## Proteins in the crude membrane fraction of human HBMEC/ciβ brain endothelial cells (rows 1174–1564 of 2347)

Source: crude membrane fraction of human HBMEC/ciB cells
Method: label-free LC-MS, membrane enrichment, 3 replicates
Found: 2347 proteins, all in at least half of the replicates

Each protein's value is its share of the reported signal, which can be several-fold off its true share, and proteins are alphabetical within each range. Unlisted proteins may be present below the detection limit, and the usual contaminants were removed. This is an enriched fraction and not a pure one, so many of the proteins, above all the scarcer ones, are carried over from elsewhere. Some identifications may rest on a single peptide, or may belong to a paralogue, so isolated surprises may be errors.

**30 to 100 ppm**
Uncharacterized protein (A0A096LPI6); ATP-binding cassette sub-family F member 1 (ABCF1); sn-1-specific diacylglycerol lipase ABHD11 (ABHD11); Abl interactor 1 (ABI1); Isobutyryl-CoA dehydrogenase, mitochondrial (ACAD8); Short/branched chain specific acyl-CoA dehydrogenase, mitochondrial (ACADSB); Peroxisomal acyl-coenzyme A oxidase 3 (ACOX3); Long-chain-fatty-acid--CoA ligase 1 (ACSL1); Disintegrin and metalloproteinase domain-containing protein 17 (ADAM17); Adhesion G protein-coupled receptor E5 (ADGRE5); Adhesion G protein-coupled receptor L4 (ADGRL4); Alcohol dehydrogenase class-3 (ADH5); Type-1 angiotensin II receptor-associated protein (AGTRAP); Adenosylhomocysteinase (AHCY); Protein AHNAK2 (AHNAK2).
Methylmalonate-semialdehyde/malonate-semialdehyde dehydrogenase [acylating], mitochondrial (ALDH6A1); Alpha-1,3/1,6-mannosyltransferase ALG2 (ALG2); Dol-P-Man:Man(5)GlcNAc(2)-PP-Dol alpha-1,3-mannosyltransferase (ALG3); Anoctamin-6 (ANO6); Acidic leucine-rich nuclear phosphoprotein 32 family member B (ANP32B); Acidic leucine-rich nuclear phosphoprotein 32 family member E (ANP32E); AP-3 complex subunit delta-1 (AP3D1); Amyloid beta precursor like protein 2 (APLP2); MICOS complex subunit MIC26 (APOO); Amyloid-beta precursor protein (APP); ADP-ribosylation factor 5 (ARF5); Rho GDP-dissociation inhibitor 2 (ARHGDIB); ADP-ribosylation factor-like protein 8A (ARL8A); Armadillo repeat-containing protein 1 (ARMC1); Armadillo repeat-containing X-linked protein 3 (ARMCX3).
Actin-related protein 2/3 complex subunit 1B (ARPC1B); Actin-related protein 2/3 complex subunit 5-like protein (ARPC5L); Calcium-transporting ATPase type 2C member 1 (ATP2C1); ATP synthase F(1) complex subunit epsilon, mitochondrial (ATP5F1E); ATPase inhibitor, mitochondrial (ATP5IF1); V-type proton ATPase subunit D (ATP6V1D); Phospholipid-transporting ATPase IC (ATP8B1); Beta-1,4-galactosyltransferase 1 (B4GALT1); BAG family molecular chaperone regulator 2 (BAG2); Apoptosis regulator BAX (BAX); Bleomycin hydrolase (BLMH); Vesicle transport protein SEC20 (BNIP1); ADP-ribosyl cyclase/cyclic ADP-ribose hydrolase 2 (BST1); Transcription factor BTF3 (BTF3); eIF5-mimic protein 2 (BZW1).
Caprin-1 (CAPRIN1); Caveolae-associated protein 3 (CAVIN3); Programmed cell death 1 ligand 1 (CD274); Membrane cofactor protein (CD46); Complement component C1q receptor (CD93); Cyclin-dependent kinase inhibitor 2A (CDKN2A); Phosphatidate cytidylyltransferase 2 (CDS2); Cell surface hyaluronidase CEMIP2 (CEMIP2); Cofilin-2 (CFL2); Chloride channel CLIC-like protein 1 (CLCC1); H(+)/Cl(-) exchange transporter 7 (CLCN7); Chloride intracellular channel protein 2 (CLIC2); CCHC-type zinc finger nucleic acid binding protein (CNBP); Calponin-2 (CNN2); Cytochrome c oxidase assembly factor 6 homolog (COA6).
Collagen alpha-2(IV) chain (COL4A2); Collagen alpha-1(VIII) chain (COL8A1); Coatomer subunit zeta-1 (COPZ1); Copine-1 (CPNE1); Carnitine O-palmitoyltransferase 2, mitochondrial (CPT2); Casein kinase II subunit alpha (CSNK2A1); Procathepsin L (CTSL); Cytochrome b-245 chaperone 1 (CYBC1); Cytochrome P450 20A1 (CYP20A1); Disabled homolog 2 (DAB2); Aspartate--tRNA ligase, mitochondrial (DARS2); DAZ-associated protein 1 (DAZAP1); Discoidin, CUB and LCCL domain-containing protein 2 (DCBLD2); Dynactin subunit 2 (DCTN2); Nucleolar RNA helicase 2 (DDX21).
Peroxisomal 2,4-dienoyl-CoA reductase [(3E)-enoyl-CoA-producing] (DECR2); Protein DEK (DEK); Derlin-1 (DERL1); Delta(24)-sterol reductase (DHCR24); Dehydrogenase/reductase SDR family member 7B (DHRS7B); ATP-dependent RNA helicase DHX15 (DHX15); DnaJ homolog subfamily A member 1 (DNAJA1); DnaJ homolog subfamily A member 3, mitochondrial (DNAJA3); Deoxyribonuclease-1-like 1 (DNASE1L1); Dynamin-1-like protein (DNM1L); Dynamin-2 (DNM2); Dolichol-phosphate mannosyltransferase subunit 3 (DPM3); Dipeptidyl peptidase 4 (DPP4); Deoxyuridine 5'-triphosphate nucleotidohydrolase, mitochondrial (DUT); Cytoplasmic dynein 1 intermediate chain 2 (DYNC1I2).
Dynein light chain roadblock-type 1 (DYNLRB1); Endothelial cell-specific chemotaxis regulator (ECSCR); EGF-like repeat and discoidin I-like domain-containing protein 3 (EDIL3); Epidermal growth factor receptor (EGFR); Eukaryotic translation initiation factor 1 (EIF1); Eukaryotic translation initiation factor 1A, X-chromosomal (EIF1AX); Eukaryotic translation initiation factor 2 subunit 1 (EIF2S1); Eukaryotic translation initiation factor 3 subunit A (EIF3A); Eukaryotic translation initiation factor 3 subunit C (EIF3C); Eukaryotic translation initiation factor 3 subunit D (EIF3D); Eukaryotic translation initiation factor 3 subunit E (EIF3E); Eukaryotic translation initiation factor 3 subunit I (EIF3I); Eukaryotic translation initiation factor 3 subunit L (EIF3L); Eukaryotic translation initiation factor 3 subunit M (EIF3M); Elongin-B (ELOB).
Elongin-C (ELOC); Very long chain fatty acid elongase 1 (ELOVL1); ER membrane protein complex subunit 3 (EMC3); ER membrane protein complex subunit 6 (EMC6); Protein 4.1 (EPB41); Erbin (ERBIN); Enhancer of rudimentary homolog (ERH); S-formylglutathione hydrolase (ESD); Exocyst complex component 2 (EXOC2); Acyl-CoA 6-desaturase (FADS2); IgG receptor FcRn large subunit p51 (FCGRT); Ferrochelatase, mitochondrial (FECH); Fermitin family homolog 2 (FERMT2); Four and a half LIM domains protein 2 (FHL2); Peptidyl-prolyl cis-trans isomerase FKBP3 (FKBP3).
Fibronectin type-III domain-containing protein 3A (FNDC3A); Frataxin, mitochondrial (FXN); Glucose-6-phosphatase 3 (G6PC3); Lysosomal alpha-glucosidase (GAA); Trifunctional purine biosynthetic protein adenosine-3 (GART); Stalled ribosome sensor GCN1 (GCN1); Glutamine--fructose-6-phosphate aminotransferase [isomerizing] 1 (GFPT1); PDZ domain-containing protein GIPC1 (GIPC1); Glioma pathogenesis-related protein 1 (GLIPR1); Glutaredoxin-3 (GLRX3); Glycosyltransferase 8 domain-containing protein 1 (GLT8D1); Ganglioside GM2 activator (GM2A); Guanine nucleotide-binding protein G(I)/G(S)/G(O) subunit gamma-5 (GNG5); Glucosamine-6-phosphate deaminase 1 (GNPDA1); Golgin subfamily A member 7 (GOLGA7).
Golgin subfamily B member 1 (GOLGB1); Golgi integral membrane protein 4 (GOLIM4); Golgi reassembly-stacking protein 2 (GORASP2); Transmembrane glycoprotein NMB (GPNMB); Golgi pH regulator B (GPR89B); Phospholipid hydroperoxide glutathione peroxidase GPX4 (GPX4); Glyoxylate reductase/hydroxypyruvate reductase (GRHPR); Glutathione reductase, mitochondrial (GSR); 2-hydroxyacyl-CoA lyase 1 (HACL1); Hydroxyacylglutathione hydrolase, mitochondrial (HAGH); Vigilin (HDLBP); HIG1 domain family member 2A, mitochondrial (HIGD2A); Adenosine 5'-monophosphoramidase HINT2 (HINT2); High mobility group protein HMG-I/HMG-Y (HMGA1); High mobility group protein B2 (HMGB2).
Heme oxygenase 1 (HMOX1); Heterogeneous nuclear ribonucleoprotein A0 (HNRNPA0); Heterogeneous nuclear ribonucleoprotein F (HNRNPF); Estradiol 17-beta-dehydrogenase 11 (HSD17B11); Isocitrate dehydrogenase [NADP] cytoplasmic (IDH1); Isocitrate dehydrogenase [NAD] subunit beta, mitochondrial (IDH3B); Immediate early response 3-interacting protein 1 (IER3IP1); Antiviral innate immune response effector IFIT1 (IFIT1); Insulin-like growth factor-binding protein 7 (IGFBP7); Importin-7 (IPO7); Integrin alpha-1 (ITGA1); Integral membrane protein 2B (ITM2B); Isovaleryl-CoA dehydrogenase, mitochondrial (IVD); Protein jagunal homolog 1 (JAGN1); Tyrosine-protein kinase JAK1 (JAK1).
ER lumen protein-retaining receptor 1 (KDELR1); Importin subunit alpha-3 (KPNA4); Dolichyl-diphosphooligosaccharide--protein glycosyltransferase subunit KCP2 (KRTCAP2); Ragulator complex protein LAMTOR4 (LAMTOR4); Galectin-8 (LGALS8); Protein lin-7 homolog C (LIN7C); Lysophosphatidylcholine acyltransferase 1 (LPCAT1); Lysophosphatidylcholine acyltransferase 2 (LPCAT2); Leucine-rich repeat-containing protein 57 (LRRC57); Large subunit GTPase 1 homolog (LSG1); Latexin (LXN); Lysosomal alpha-mannosidase (MAN2B1); Amine oxidase [flavin-containing] A (MAOA); E3 ubiquitin-protein ligase MARCHF5 (MARCHF5); Methylcrotonoyl-CoA carboxylase subunit alpha, mitochondrial (MCCC1).
MTOR-associated protein MEAK7 (MEAK7); Enoyl-[acyl-carrier-protein] reductase, mitochondrial (MECR); Mitochondrial fission factor (MFF); Lactadherin (MFGE8); Lysosomal dipeptide transporter MFSD1 (MFSD1); Transport and Golgi organization protein 1 homolog (MIA3); 55 kDa erythrocyte membrane protein (MPP1); Myelin protein zero-like protein 1 (MPZL1); Large ribosomal subunit protein uL1m (MRPL1); Large ribosomal subunit protein uL10m (MRPL10); Large ribosomal subunit protein bL12m (MRPL12); Large ribosomal subunit protein uL13m (MRPL13); Large ribosomal subunit protein uL14m (MRPL14); Large ribosomal subunit protein uL16m (MRPL16); Large ribosomal subunit protein bL17m (MRPL17).
Large ribosomal subunit protein bL21m (MRPL21); Large ribosomal subunit protein bL27m (MRPL27); Large ribosomal subunit protein bL34m (MRPL34); Large ribosomal subunit protein mL37 (MRPL37); Large ribosomal subunit protein mL41 (MRPL41); Large ribosomal subunit protein mL43 (MRPL43); Large ribosomal subunit protein mL49 (MRPL49); Large ribosomal subunit protein mL62 (MRPL58); Large ribosomal subunit protein bL9m (MRPL9); Small ribosomal subunit protein mS22 (MRPS22); Small ribosomal subunit protein mS23 (MRPS23); Small ribosomal subunit protein mS27 (MRPS27); Small ribosomal subunit protein mS31 (MRPS31); Small ribosomal subunit protein uS5m (MRPS5); Small ribosomal subunit protein uS9m (MRPS9).
Cytochrome b (MT-CYB); Mitochondrial carrier homolog 1 (MTCH1); Bifunctional methylenetetrahydrofolate dehydrogenase/cyclohydrolase, mitochondrial (MTHFD2); Myb-binding protein 1A (MYBBP1A); Asparagine--tRNA ligase, cytoplasmic (NARS1); NAD(P)H-hydrate epimerase (NAXE); NADH dehydrogenase [ubiquinone] 1 alpha subcomplex subunit 2 (NDUFA2); NADH dehydrogenase [ubiquinone] 1 alpha subcomplex subunit 6 (NDUFA6); NADH dehydrogenase [ubiquinone] 1 beta subcomplex subunit 3 (NDUFB3); NADH dehydrogenase [ubiquinone] 1 beta subcomplex subunit 4 (NDUFB4); NADH dehydrogenase [ubiquinone] iron-sulfur protein 4, mitochondrial (NDUFS4); NADH dehydrogenase [ubiquinone] iron-sulfur protein 5 (NDUFS5); Nestin (NES); Protein Niban 1 (NIBAN1); Protein Niban 2 (NIBAN2).
Protein NipSnap homolog 1 (NIPSNAP1); N-myc-interactor (NMI); Glycylpeptide N-tetradecanoyltransferase 1 (NMT1); Non-POU domain-containing octamer-binding protein (NONO); NSFL1 cofactor p47 (NSFL1C); Cleavage and polyadenylation specificity factor subunit 5 (NUDT21); Protein numb homolog (NUMB); 2'-5'-oligoadenylate synthase 1 (OAS1); Protein odr-4 homolog (ODR4); Obg-like ATPase 1 (OLA1); ORM1-like protein 2 (ORMDL2); Osteoclast-stimulating factor 1 (OSTF1); Protein kinase C and casein kinase substrate in neurons protein 2 (PACSIN2); Platelet-activating factor acetylhydrolase IB subunit alpha2 (PAFAH1B2); Protein PALS2 (PALS2).
Bifunctional 3'-phosphoadenosine 5'-phosphosulfate synthase 2 (PAPSS2); Protein-L-isoaspartate(D-aspartate) O-methyltransferase (PCMT1); 28 kDa heat- and acid-stable phosphoprotein (PDAP1); Programmed cell death protein 10 (PDCD10); PDZ and LIM domain protein 4 (PDLIM4); [Pyruvate dehydrogenase [acetyl-transferring]]-phosphatase 1, mitochondrial (PDP1); Astrocytic phosphoprotein PEA-15 (PEA15); HCG2044781 (PEDS1-UBE2V1); Peflin (PEF1); Peroxisomal membrane protein PEX14 (PEX14); Peroxisomal membrane protein PEX16 (PEX16); Prefoldin subunit 6 (PFDN6); Phosphoacetylglucosamine mutase (PGM3); Phosphatidylinositol 4-kinase alpha (PI4KA); GPI-anchor transamidase (PIGK).
GPI-anchor transamidase component PIGU (PIGU); Plakophilin-2 (PKP2); Phospholipid scramblase 4 (PLSCR4); GDP-fucose protein O-fucosyltransferase 1 (POFUT1); Inorganic pyrophosphatase (PPA1); Liprin-beta-1 (PPFIBP1); Peptidyl-prolyl cis-trans isomerase F, mitochondrial (PPIF); Serine/threonine-protein phosphatase PP1-beta catalytic subunit (PPP1CB); Phostensin (PPP1R18); Serine/threonine-protein phosphatase 2A 55 kDa regulatory subunit B alpha isoform (PPP2R2A); Guanine nucleotide-exchange factor SEC12 (PREB); cAMP-dependent protein kinase catalytic subunit alpha (PRKACA); cAMP-dependent protein kinase type II-alpha regulatory subunit (PRKAR2A); Major prion protein (PRNP); Ribose-phosphate pyrophosphokinase 1 (PRPS1).
Proteasome subunit beta type-1 (PSMB1); Proteasome subunit beta type-3 (PSMB3); Proteasome subunit beta type-7 (PSMB7); 26S proteasome non-ATPase regulatory subunit 4 (PSMD4); Paraspeckle component 1 (PSPC1); Prostaglandin F2 receptor negative regulator (PTGFRN); Protein tyrosine phosphatase type IVA 2 (PTP4A2); Receptor-type tyrosine-protein phosphatase F (PTPRF); Poliovirus receptor (PVR); Peroxidasin homolog (PXDN); Pyrroline-5-carboxylate reductase 1, mitochondrial (PYCR1); Glycogen phosphorylase, brain form (PYGB); Glutaminyl-peptide cyclotransferase-like protein (QPCTL); Sulfhydryl oxidase 2 (QSOX2); Ras-related protein Rab-1A (RAB1A).
Ras-related protein Rab-7L1 (RAB29); Ras-related protein Rab-9A (RAB9A); Histone-binding protein RBBP7 (RBBP7); RNA-binding protein 3 (RBM3); RNA-binding motif protein, X chromosome (RBMX); RELT-like protein 1 (RELL1); Reticulophagy regulator 3 (RETREG3); Man(5)GlcNAc(2)-PP-dolichol translocation protein RFT1 (RFT1); Required for meiotic nuclear division protein 1 homolog (RMND1); Replication protein A 70 kDa DNA-binding subunit (RPA1); Large ribosomal subunit protein eL32 (RPL32); Large ribosomal subunit protein eL43 (RPL37A); Ribosomal protein eS27-like (RPS27L); Deoxynucleoside triphosphate triphosphohydrolase SAMHD1 (SAMHD1); Secretory carrier-associated membrane protein 1 (SCAMP1).
Secretory carrier-associated membrane protein 2 (SCAMP2); Scavenger receptor class B member 1 (SCARB1); Protein SCO1 homolog, mitochondrial (SCO1); Stromal cell-derived factor 2-like protein 1 (SDF2L1); Succinate dehydrogenase cytochrome b560 subunit, mitochondrial (SDHC); Signal peptidase complex catalytic subunit SEC11C (SEC11C); Protein transport protein Sec23B (SEC23B); Protein sel-1 homolog 1 (SEL1L); Thioredoxin reductase-like selenoprotein T (SELENOT); Serpin B9 (SERPINB9); Sphingosine-1-phosphate lyase 1 (SGPL1); Solute carrier family 12 member 9 (SLC12A9); Solute carrier family 15 member 4 (SLC15A4); Sialin (SLC17A5); Proton-coupled zinc antiporter SLC30A1 (SLC30A1).
Zinc transporter 7 (SLC30A7); Acetyl-coenzyme A transporter 1 (SLC33A1); Solute carrier family 35 member F6 (SLC35F6); Metal cation symporter ZIP14 (SLC39A14); Choline transporter-like protein 1 (SLC44A1); Choline transporter-like protein 2 (SLC44A2); Synaptosomal-associated protein 29 (SNAP29); Small nuclear ribonucleoprotein Sm D1 (SNRPD1); Sorting nexin-2 (SNX2); SPARC (SPARC); Maspardin (SPG21); Signal peptide peptidase-like 2A (SPPL2A); SPRY domain-containing protein 4 (SPRYD4); Proto-oncogene tyrosine-protein kinase Src (SRC); Sorcin (SRI).
Signal recognition particle subunit SRP54 (SRP54); Signal recognition particle subunit SRP68 (SRP68); Signal recognition particle subunit SRP72 (SRP72); STARD3 N-terminal-like protein (STARD3NL); Stimulator of interferon genes protein (STING1); Serine/threonine-protein kinase 24 (STK24); Syntaxin-3 (STX3); Syntaxin-4 (STX4); Syntaxin-5 (STX5); Syntaxin-8 (STX8); Activated RNA polymerase II transcriptional coactivator p15 (SUB1); Switch-associated protein 70 (SWAP70); Synaptotagmin-like protein 4 (SYTL4); TAR DNA-binding protein 43 (TARDBP); Tubulin-specific chaperone A (TBCA).
Testis-expressed protein 264 (TEX264); Protein TFG (TFG); Protein THEM6 (THEM6); Complex I assembly factor TIMMDC1, mitochondrial (TIMMDC1); Tight junction protein 1 (TJP1); Transmembrane 4 L6 family member 1 (TM4SF1); Protein lifeguard 3 (TMBIM1); Bax inhibitor 1 (TMBIM6); Transmembrane emp24 domain-containing protein 1 (TMED1); Transmembrane emp24 domain-containing protein 2 (TMED2); Transmembrane emp24 domain-containing protein 4 (TMED4); Transmembrane protein 11, mitochondrial (TMEM11); Protein kish-A (TMEM167A); Transmembrane protein 245 (TMEM245); Transmembrane protein 41A (TMEM41A).
Transmembrane protein 87A (TMEM87A); Transmembrane protein 87B (TMEM87B); Thiol S-methyltransferase TMT1A (TMT1A); Thioredoxin-related transmembrane protein 4 (TMX4); Transportin-1 (TNPO1); Toll-interacting protein (TOLLIP); Mitochondrial import receptor subunit TOM20 homolog (TOMM20); Tumor protein p53-inducible protein 11 (TP53I11); Translationally-controlled tumor protein (TPT1); Pachytene checkpoint protein 2 homolog (TRIP13); Transient receptor potential cation channel subfamily V member 2 (TRPV2); Tumor susceptibility gene 101 protein (TSG101); Tetraspanin-14 (TSPAN14); Tetraspanin-6 (TSPAN6); Tubulin alpha-1C chain (TUBA1C).
Tubulin beta-2A chain (TUBB2A); Splicing factor U2AF 65 kDa subunit (U2AF2); SUMO-conjugating enzyme UBC9 (UBE2I); Ubiquitin domain-containing protein 1 (UBTD1); Ufm1-specific protease 2 (UFSP2); Protein unc-45 homolog A (UNC45A); Cytochrome b-c1 complex subunit 9 (UQCR10); Cytochrome b-c1 complex subunit 10 (UQCR11); Vesicle-associated membrane protein 3 (VAMP3); Vacuolar ATPase assembly protein VMA12 (VMA12); Vacuolar ATPase assembly protein VMA22 (VMA22); Vacuolar protein sorting-associated protein 29 (VPS29); Vacuolar protein sorting-associated protein VTA1 homolog (VTA1); Vesicle transport through interaction with t-SNAREs homolog 1B (VTI1B); Xyloside xylosyltransferase 1 (XXYLT1).
ATP-dependent zinc metalloprotease YME1L1 (YME1L1).